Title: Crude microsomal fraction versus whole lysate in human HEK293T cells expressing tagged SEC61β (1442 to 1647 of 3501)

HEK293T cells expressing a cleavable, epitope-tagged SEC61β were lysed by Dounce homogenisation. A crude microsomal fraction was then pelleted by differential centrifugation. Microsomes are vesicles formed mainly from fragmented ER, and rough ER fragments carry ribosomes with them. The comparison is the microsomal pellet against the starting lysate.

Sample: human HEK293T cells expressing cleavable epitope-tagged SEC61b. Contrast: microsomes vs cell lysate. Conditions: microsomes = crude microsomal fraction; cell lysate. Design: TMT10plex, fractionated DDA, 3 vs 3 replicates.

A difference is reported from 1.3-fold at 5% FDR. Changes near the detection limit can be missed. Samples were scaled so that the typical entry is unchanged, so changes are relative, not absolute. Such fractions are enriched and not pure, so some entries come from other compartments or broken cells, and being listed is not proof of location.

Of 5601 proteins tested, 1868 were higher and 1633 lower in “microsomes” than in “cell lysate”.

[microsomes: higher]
• SDF4 – 45 kDa calcium-binding protein  2.2x, 3/3 agree, q=0.0009
• CWC15 – Spliceosome-associated protein CWC15 homolog  2.2x, 3/3 agree, q=0.03
• EFHD1 – EF-hand domain-containing protein D1  2.2x, 3/3 agree, q=0.0005
• RPS19 – Small ribosomal subunit protein eS19  2.2x, 3/3 agree, q=0.02
• ECE1 – Endothelin-converting enzyme 1  2.2x, 3/3 agree, q=0.001
• RAB6B – Ras-related protein Rab-6B  2.2x, 3/3 agree, q=0.002
• SPCS2 – Signal peptidase complex subunit 2  2.2x, 3/3 agree, q=0.01
• EMC1 – ER membrane protein complex subunit 1  2.2x, 3/3 agree, q=0.002
• EIF6 – Eukaryotic translation initiation factor 6  2.2x, 3/3 agree, q=0.003
• STMN3 – Stathmin-3  2.2x, 3/3 agree, q=0.002
• MAGT1 – Dolichyl-diphosphooligosaccharide--protein glycosyltransferase subunit MAGT1  2.2x, 3/3 agree, q=0.005
• SLC37A4 – Glucose-6-phosphate exchanger SLC37A4  2.2x, 3/3 agree, q=0.003
• FTH1 – Ferritin heavy chain  2.2x, 3/3 agree, q=0.001
• RAB15 – Ras-related protein Rab-15  2.2x, 3/3 agree, q=0.001
• MMTAG2 – Multiple myeloma tumor-associated protein 2  2.2x, 3/3 agree, q=0.002
• SEC63 – Translocation protein SEC63 homolog  2.2x, 3/3 agree, q=0.003
• RPN2 – Dolichyl-diphosphooligosaccharide--protein glycosyltransferase subunit 2  2.2x, 3/3 agree, q=0.008
• MGAT1 – Alpha-1,3-mannosyl-glycoprotein 2-beta-N-acetylglucosaminyltransferase  2.2x, 3/3 agree, q=0.003
• MANEA – Glycoprotein endo-alpha-1,2-mannosidase  2.2x, 3/3 agree, q=0.003
• SOAT1 – Sterol O-acyltransferase 1  2.2x, 3/3 agree, q=0.005
• REEP4 – Receptor expression-enhancing protein 4  2.2x, 3/3 agree, q=0.004
• MTIF2 – Translation initiation factor IF-2, mitochondrial  2.2x, 3/3 agree, q=0.003
• POGLUT2 – Protein O-glucosyltransferase 2  2.2x, 3/3 agree, q=0.0005
• AUP1 – Lipid droplet-regulating VLDL assembly factor AUP1  2.2x, 3/3 agree, q=0.002
• DAD1 – Dolichyl-diphosphooligosaccharide--protein glycosyltransferase subunit DAD1  2.2x, 3/3 agree, q=0.008
• TMUB1 – Transmembrane and ubiquitin-like domain-containing protein 1  2.1x, 3/3 agree, q=0.0008
• ELAVL1 – ELAV-like protein 1  2.1x, 3/3 agree, q=0.01
• ATRN – Attractin  2.1x, 3/3 agree, q=0.0009
• CHID1 – Chitinase domain-containing protein 1  2.1x, 3/3 agree, q=0.001
• TXNDC11 – Thioredoxin domain-containing protein 11  2.1x, 3/3 agree, q=0.002
• AGL – Glycogen debranching enzyme  2.1x, 3/3 agree, q=0.0006
• AKAP17A – A-kinase anchor protein 17A  2.1x, 3/3 agree, q=0.003
• POR – NADPH--cytochrome P450 reductase  2.1x, 3/3 agree, q=0.003
• RNF11 – RING finger protein 11  2.1x, 3/3 agree, q=0.0007
• DDRGK1 – DDRGK domain-containing protein 1  2.1x, 3/3 agree, q=0.001
• RAB6A – Ras-related protein Rab-6A  2.1x, 3/3 agree, q=0.003
• VKORC1 – Vitamin K epoxide reductase complex subunit 1  2.1x, 3/3 agree, q=0.006
• HLA-C – HLA class I histocompatibility antigen, C alpha chain  2.1x, 3/3 agree, q=0.003
• MYO1F – Unconventional myosin-If  2.1x, 3/3 agree, q=0.002
• PFKFB2 – 6-phosphofructo-2-kinase/fructose-2,6-bisphosphatase 2  2.1x, 3/3 agree, q=0.002
• EMC10 – ER membrane protein complex subunit 10  2.1x, 3/3 agree, q=0.006
• TP53I11 – Tumor protein p53-inducible protein 11  2.1x, 3/3 agree, q=0.01
• PCYOX1 – Prenylcysteine oxidase 1  2.1x, 3/3 agree, q=0.003
• FSTL1 – Follistatin-related protein 1  2.1x, 3/3 agree, q=0.0007
• PCYOX1L – Prenylcysteine oxidase 1-like  2.1x, 3/3 agree, q=0.0009
• DNA2 – DNA replication ATP-dependent helicase/nuclease DNA2  2.1x, 3/3 agree, q=0.0007
• SRPRB – Signal recognition particle receptor subunit beta  2.1x, 3/3 agree, q=0.009
• TMEM106B – Transmembrane protein 106B  2.1x, 3/3 agree, q=0.0006
• RRP12 – RRP12-like protein  2.1x, 3/3 agree, q=0.008
• REEP2 – Receptor expression-enhancing protein 2  2.1x, 3/3 agree, q=0.0006
• ALG6 – Dolichyl pyrophosphate Man9GlcNAc2 alpha-1,3-glucosyltransferase  2.1x, 3/3 agree, q=0.005
• HIPK1 – Homeodomain-interacting protein kinase 1  2.1x, 3/3 agree, q=0.001
• P3H3 – Prolyl 3-hydroxylase 3  2.1x, 3/3 agree, q=0.0003
• PODXL – Podocalyxin  2.1x, 3/3 agree, q=0.0006
• MYO18A – Unconventional myosin-XVIIIa  2.1x, 3/3 agree, q=0.001
• IL17RA – Interleukin-17 receptor A  2.1x, 3/3 agree, q=0.001
• CAV1 – Caveolin-1  2.1x, 3/3 agree, q=0.0008
• NCBP3 – Nuclear cap-binding protein subunit 3  2.1x, 3/3 agree, q=0.009
• CIRBP – Cold-inducible RNA-binding protein  2.1x, 3/3 agree, q=0.005
• THAP12 – 52 kDa repressor of the inhibitor of the protein kinase  2.1x, 3/3 agree, q=0.0004
• REV1 – DNA repair protein REV1  2.1x, 3/3 agree, q=0.0008
• ZFP37 – Zinc finger protein 37 homolog  2.1x, 3/3 agree, q=0.01
• NENF – Neudesin  2.1x, 3/3 agree, q=0.0008
• RBMS1 – RNA-binding motif, single-stranded-interacting protein 1  2.1x, 3/3 agree, q=0.004
• HSF2 – Heat shock factor protein 2  2.1x, 3/3 agree, q=0.001
• LARP4 – La-related protein 4  2.1x, 3/3 agree, q=0.002
• BUD13 – BUD13 homolog  2.1x, 3/3 agree, q=0.003
• OSBPL8 – Oxysterol-binding protein-related protein 8  2.1x, 3/3 agree, q=0.001
• SUMF2 – Inactive C-alpha-formylglycine-generating enzyme 2  2.1x, 3/3 agree, q=0.0005
• MFSD10 – Major facilitator superfamily domain-containing protein 10  2.1x, 3/3 agree, q=0.005
• CYBA – Cytochrome b-245 light chain  2.1x, 3/3 agree, q=0.002
• ITSN2 – Intersectin-2  2.1x, 3/3 agree, q=0.0008
• SERINC1 – Serine incorporator 1  2.1x, 3/3 agree, q=0.002
• LPCAT3 – Lysophospholipid acyltransferase 5  2.1x, 3/3 agree, q=0.006
• LNPK – Endoplasmic reticulum junction formation protein lunapark  2.1x, 3/3 agree, q=0.001
• HSPA13 – Heat shock 70 kDa protein 13  2.1x, 3/3 agree, q=0.001
• CWC25 – Pre-mRNA-splicing factor CWC25 homolog  2.1x, 3/3 agree, q=0.005
• DNAJC9 – DnaJ homolog subfamily C member 9  2.1x, 3/3 agree, q=0.005
• EIF4A3 – Eukaryotic initiation factor 4A-III  2.1x, 3/3 agree, q=0.002
• RPS21 – Small ribosomal subunit protein eS21  2.1x, 3/3 agree, q=0.02
• POLQ – DNA polymerase theta  2.1x, 3/3 agree, q=0.002
• POGLUT1 – Protein O-glucosyltransferase 1  2.1x, 3/3 agree, q=0.001
• SF3B1 – Splicing factor 3B subunit 1  2.1x, 3/3 agree, q=0.004
• ERP29 – Endoplasmic reticulum resident protein 29  2.1x, 3/3 agree, q=0.001
• IFNGR1 – Interferon gamma receptor 1  2.1x, 3/3 agree, q=0.0006
• MPHOSPH9 – M-phase phosphoprotein 9  2.1x, 3/3 agree, q=0.002
• ACBD5 – Acyl-CoA-binding domain-containing protein 5  2.1x, 3/3 agree, q=0.003
• ATP6V0A2 – V-type proton ATPase 116 kDa subunit a 2  2.1x, 3/3 agree, q=0.0004
• HLA-E – HLA class I histocompatibility antigen, alpha chain E  2.1x, 3/3 agree, q=0.004
• SGPP1 – Sphingosine-1-phosphate phosphatase 1  2.1x, 3/3 agree, q=0.002
• SPTLC2 – Serine palmitoyltransferase 2  2.1x, 3/3 agree, q=0.001
• TRIM27 – Zinc finger protein RFP  2.1x, 3/3 agree, q=0.004
• CYB5R4 – Cytochrome b5 reductase 4  2.1x, 3/3 agree, q=0.0004
• ATL3 – Atlastin-3  2.1x, 3/3 agree, q=0.003
• TRIM32 – E3 ubiquitin-protein ligase TRIM32  2.1x, 3/3 agree, q=0.003
• CDC5L – Cell division cycle 5-like protein  2.1x, 3/3 agree, q=0.005
• FKBP9 – Peptidyl-prolyl cis-trans isomerase FKBP9  2.1x, 3/3 agree, q=0.0008
• PRXL2A – Peroxiredoxin-like 2A  2.1x, 3/3 agree, q=0.004
• TMCO1 – Calcium load-activated calcium channel  2.1x, 3/3 agree, q=0.004
• SRSF7 – Serine/arginine-rich splicing factor 7  2.1x, 3/3 agree, q=0.004
• MTDH – Protein LYRIC  2.1x, 3/3 agree, q=0.005
• NHP2 – H/ACA ribonucleoprotein complex subunit 2  2.1x, 3/3 agree, q=0.002
• HNRNPDL – Heterogeneous nuclear ribonucleoprotein D-like  2.1x, 3/3 agree, q=0.008

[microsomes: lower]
• CIP2A – Protein CIP2A  1.7x, 3/3 agree, q=0.004
• CTPS1 – CTP synthase 1  1.7x, 3/3 agree, q=0.009
• XPO7 – Exportin-7  1.7x, 3/3 agree, q=0.004
• MRPL4 – Large ribosomal subunit protein uL4m  1.7x, 3/3 agree, q=0.005
• TPMT – Thiopurine S-methyltransferase  1.7x, 3/3 agree, q=0.005
• HYPK – Huntingtin-interacting protein K  1.7x, 3/3 agree, q=0.01
• UQCRQ – Cytochrome b-c1 complex subunit 8  1.7x, 3/3 agree, q=0.006
• DUT – Deoxyuridine 5'-triphosphate nucleotidohydrolase, mitochondrial  1.7x, 3/3 agree, q=0.001
• PDCD4 – Programmed cell death protein 4  1.7x, 3/3 agree, q=0.008
• DDX17 – Probable ATP-dependent RNA helicase DDX17  1.7x, 3/3 agree, q=0.009
• PBK – Lymphokine-activated killer T-cell-originated protein kinase  1.7x, 3/3 agree, q=0.003
• HAT1 – Histone acetyltransferase type B catalytic subunit  1.7x, 3/3 agree, q=0.001
• ARMC6 – Armadillo repeat-containing protein 6  1.7x, 3/3 agree, q=0.002
• SNAPC2 – snRNA-activating protein complex subunit 2  1.7x, 3/3 agree, q=0.003
• PTK2 – Focal adhesion kinase 1  1.7x, 3/3 agree, q=0.002
• MRPS7 – Small ribosomal subunit protein uS7m  1.7x, 3/3 agree, q=0.005
• MSH6 – DNA mismatch repair protein Msh6  1.7x, 3/3 agree, q=0.002
• ARHGAP17 – Rho GTPase-activating protein 17  1.7x, 3/3 agree, q=0.002
• KHDRBS1 – KH domain-containing, RNA-binding, signal transduction-associated protein 1  1.7x, 3/3 agree, q=0.005
• BTAF1 – TATA-binding protein-associated factor 172  1.7x, 3/3 agree, q=0.004
• PHPT1 – 14 kDa phosphohistidine phosphatase  1.7x, 3/3 agree, q=0.01
• BRIP1 – Fanconi anemia group J protein  1.7x, 3/3 agree, q=0.002
• CFAP36 – Cilia- and flagella-associated protein 36  1.7x, 3/3 agree, q=0.008
• RAPGEF6 – Rap guanine nucleotide exchange factor 6  1.7x, 3/3 agree, q=0.001
• SPTBN1 – Spectrin beta chain, non-erythrocytic 1  1.7x, 3/3 agree, q=0.01
• MRPL43 – Large ribosomal subunit protein mL43  1.7x, 3/3 agree, q=0.005
• ANP32B – Acidic leucine-rich nuclear phosphoprotein 32 family member B  1.7x, 3/3 agree, q=0.01
• RPS6KA5 – Ribosomal protein S6 kinase alpha-5  1.7x, 3/3 agree, q=0.005
• NAA35 – N-alpha-acetyltransferase 35, NatC auxiliary subunit  1.7x, 3/3 agree, q=0.003
• TOP2B – DNA topoisomerase 2-beta  1.7x, 3/3 agree, q=0.02
• PEA15 – Astrocytic phosphoprotein PEA-15  1.7x, 3/3 agree, q=0.03
• BCL9 – B-cell CLL/lymphoma 9 protein  1.7x, 3/3 agree, q=0.009
• PPP4R3A – Serine/threonine-protein phosphatase 4 regulatory subunit 3A  1.7x, 3/3 agree, q=0.002
• TXN – Thioredoxin  1.7x, 3/3 agree, q=0.02
• RXRB – Retinoic acid receptor RXR-beta  1.7x, 3/3 agree, q=0.003
• EIF4H – Eukaryotic translation initiation factor 4H  1.7x, 3/3 agree, q=0.01
• UBE2N – Ubiquitin-conjugating enzyme E2 N  1.7x, 3/3 agree, q=0.01
• NFKBIB – NF-kappa-B inhibitor beta  1.7x, 3/3 agree, q=0.004
• SMARCAD1 – SWI/SNF-related matrix-associated actin-dependent regulator of chromatin subfamily A containing DEAD/H box 1  1.7x, 3/3 agree, q=0.002
• GABPB1 – GA-binding protein subunit beta-1  1.7x, 3/3 agree, q=0.001
• AFF4 – AF4/FMR2 family member 4  1.7x, 3/3 agree, q=0.001
• APPL1 – DCC-interacting protein 13-alpha  1.7x, 3/3 agree, q=0.002
• EZR – Ezrin  1.7x, 3/3 agree, q=0.02
• CUL4A – Cullin-4A  1.7x, 3/3 agree, q=0.005
• POU2F1 – POU domain, class 2, transcription factor 1  1.7x, 3/3 agree, q=0.003
• GGA3 – ADP-ribosylation factor-binding protein GGA3  1.7x, 3/3 agree, q=0.002
• TTC19 – Tetratricopeptide repeat protein 19, mitochondrial  1.7x, 3/3 agree, q=0.02
• AACS – Acetoacetyl-CoA synthetase  1.7x, 3/3 agree, q=0.02
• AGTPBP1 – Cytosolic carboxypeptidase 1  1.7x, 3/3 agree, q=0.002
• DDX19B – ATP-dependent RNA helicase DDX19B  1.7x, 3/3 agree, q=0.004
• RWDD1 – RWD domain-containing protein 1  1.7x, 3/3 agree, q=0.006
• ARHGAP18 – Rho GTPase-activating protein 18  1.7x, 3/3 agree, q=0.002
• HARS1 – Histidine--tRNA ligase, cytoplasmic  1.7x, 3/3 agree, q=0.008
• NT5C2 – Cytosolic purine 5'-nucleotidase  1.7x, 3/3 agree, q=0.001
• FOXO3 – Forkhead box protein O3  1.7x, 3/3 agree, q=0.002
• USP34 – Ubiquitin carboxyl-terminal hydrolase 34  1.7x, 3/3 agree, q=0.002
• FBXO22 – F-box only protein 22  1.7x, 3/3 agree, q=0.005
• FEM1A – Protein fem-1 homolog A  1.7x, 3/3 agree, q=0.006
• LRIF1 – Ligand-dependent nuclear receptor-interacting factor 1  1.7x, 3/3 agree, q=0.02
• RAD50 – DNA repair protein RAD50  1.7x, 3/3 agree, q=0.006
• KAT7 – Histone acetyltransferase KAT7  1.7x, 3/3 agree, q=0.05
• TJAP1 – Tight junction-associated protein 1  1.7x, 3/3 agree, q=0.003
• MTRF1L – Peptide chain release factor 1-like, mitochondrial  1.7x, 3/3 agree, q=0.009
• LMLN – Leishmanolysin-like peptidase  1.7x, 3/3 agree, q=0.01
• FKBP15 – FK506-binding protein 15  1.7x, 3/3 agree, q=0.002
• NAP1L4 – Nucleosome assembly protein 1-like 4  1.7x, 3/3 agree, q=0.002
• TERF2 – Telomeric repeat-binding factor 2  1.7x, 3/3 agree, q=0.002
• PCCA – Propionyl-CoA carboxylase alpha chain, mitochondrial  1.7x, 3/3 agree, q=0.001
• UBAP2 – Ubiquitin-associated protein 2  1.7x, 3/3 agree, q=0.002
• POLD3 – DNA polymerase delta subunit 3  1.7x, 3/3 agree, q=0.002
• KIF20A – Kinesin-like protein KIF20A  1.7x, 3/3 agree, q=0.002
• UAP1L1 – UDP-N-acetylhexosamine pyrophosphorylase-like protein 1  1.7x, 3/3 agree, q=0.009
• ARMC9 – LisH domain-containing protein ARMC9  1.7x, 3/3 agree, q=0.008
• OGA – Protein O-GlcNAcase  1.7x, 3/3 agree, q=0.003
• NRBP1 – Nuclear receptor-binding protein  1.7x, 3/3 agree, q=0.003
• SMCHD1 – Structural maintenance of chromosomes flexible hinge domain-containing protein 1  1.7x, 3/3 agree, q=0.002
• TIPRL – TIP41-like protein  1.7x, 3/3 agree, q=0.002
• EXD2 – Exonuclease 3'-5' domain-containing protein 2  1.7x, 3/3 agree, q=0.01
• MRPL16 – Large ribosomal subunit protein uL16m  1.7x, 3/3 agree, q=0.005
• MAP3K7 – Mitogen-activated protein kinase kinase kinase 7  1.7x, 3/3 agree, q=0.002
• NUDT4B – Diphosphoinositol polyphosphate phosphohydrolase NUDT4B  1.7x, 3/3 agree, q=0.007
• RABEP1 – Rab GTPase-binding effector protein 1  1.7x, 3/3 agree, q=0.003
• GTF2E2 – Transcription initiation factor IIE subunit beta  1.7x, 3/3 agree, q=0.002
• HK1 – Hexokinase-1  1.7x, 3/3 agree, q=0.005
• PANK1 – Pantothenate kinase 1  1.7x, 3/3 agree, q=0.006
• PPM1F – Protein phosphatase 1F  1.7x, 3/3 agree, q=0.01
• SETDB1 – Histone-lysine N-methyltransferase SETDB1  1.7x, 3/3 agree, q=0.001
• HSPA14 – Heat shock 70 kDa protein 14  1.7x, 3/3 agree, q=0.004
• UBXN7 – UBX domain-containing protein 7  1.7x, 3/3 agree, q=0.003
• WDR44 – WD repeat-containing protein 44  1.7x, 3/3 agree, q=0.005
• DDX19A – ATP-dependent RNA helicase DDX19A  1.7x, 3/3 agree, q=0.004
• EDEM3 – ER degradation-enhancing alpha-mannosidase-like protein 3  1.7x, 3/3 agree, q=0.007
• ATG16L1 – Autophagy-related protein 16-1  1.7x, 3/3 agree, q=0.003
• AHSA1 – Activator of 90 kDa heat shock protein ATPase homolog 1  1.7x, 3/3 agree, q=0.005
• PFN1 – Profilin-1  1.7x, 3/3 agree, q=0.03
• NLN – Neurolysin, mitochondrial  1.7x, 3/3 agree, q=0.002
• RNF123 – E3 ubiquitin-protein ligase RNF123  1.7x, 3/3 agree, q=0.004
• DNAJC2 – DnaJ homolog subfamily C member 2  1.7x, 3/3 agree, q=0.002
• MAPK3 – Mitogen-activated protein kinase 3  1.7x, 3/3 agree, q=0.008
• PTPRS – Receptor-type tyrosine-protein phosphatase S  1.7x, 3/3 agree, q=0.003
• LCMT1 – Leucine carboxyl methyltransferase 1  1.7x, 3/3 agree, q=0.03
• PAXIP1 – PAX-interacting protein 1  1.7x, 3/3 agree, q=0.002
• TRIM44 – Tripartite motif-containing protein 44  1.7x, 3/3 agree, q=0.002